Mus musculus Serpin A12 (Serpina12) [Q7TMF5]

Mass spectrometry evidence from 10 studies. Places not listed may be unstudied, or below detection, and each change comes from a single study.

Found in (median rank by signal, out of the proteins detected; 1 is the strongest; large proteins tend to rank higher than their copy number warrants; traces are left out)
  paw skin — rank 280 of 6900 (2 studies, 220 to 340)
  forepaw — rank 1500 of 3500 (1 study)
  skin — rank 1900 of 5500 (2 studies, 700 to 3100)
  saliva — rank 1500 of 2700 (1 study)
  back skin — rank 1900 of 3600 (1 study)
  stomach — rank 3000 of 7700 (2 studies)

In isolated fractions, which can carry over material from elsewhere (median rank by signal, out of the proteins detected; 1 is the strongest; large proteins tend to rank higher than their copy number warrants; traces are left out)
  Renca cells, extracellular vesicles — rank 43 of 840 (1 study)

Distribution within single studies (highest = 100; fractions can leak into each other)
  paw skin 100

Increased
  mitochondria isolated from liver of adult C3H/HeJ mice; DEN-induced tumor vs saline-treated liver: 16-fold (n=8)
  mitochondria isolated from liver of adult C3H/HeJ mice; DEN-induced tumor vs nontumor tissue of DEN-treated mice: 4.5-fold (n=9)
  back skin of adult mice; zileuton vs vehicle gel, both with imiquimod: 2-fold (n=6)
  back skin of adult mice; cligosiban vs vehicle gel, both with imiquimod: 2-fold (n=6)
  back skin of adult mice; anti-IL-17RA antibody vs vehicle gel, both with imiquimod: 1.5-fold (n=6)